Macaca mulatta Protein phosphatase 1 regulatory subunit 14 (PPP1R14A) [F6XFX8]

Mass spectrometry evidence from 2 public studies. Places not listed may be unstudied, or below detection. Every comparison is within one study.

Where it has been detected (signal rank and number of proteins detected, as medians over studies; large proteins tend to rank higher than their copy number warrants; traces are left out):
  femoral artery | no. 410 of 3500 (1 study)
  aortic arch | no. 680 of 4800 (1 study)
  carotid artery | no. 740 of 4500 (1 study)
  femoral vein | no. 800 of 3300 (1 study)
  cecum | no. 1600 of 6500 (1 study)
  dorsolateral prefrontal cortex | no. 690 of 1100 (1 study)
  uterus | no. 1600 of 4800 (1 study)
  ileocecum | no. 1600 of 5300 (1 study)
  duodenum | no. 2200 of 5900 (1 study)
  hippocampus | no. 2200 of 5800 (1 study)
  hypothalamus | no. 2200 of 6100 (1 study)
  adrenal gland | no. 2700 of 7100 (1 study)
  frontal pole | no. 3400 of 6000 (1 study)
  spleen | no. 3500 of 6400 (1 study)
  superior temporal gyrus | no. 3700 of 6000 (1 study)
  fallopian tube | no. 4300 of 6400 (1 study)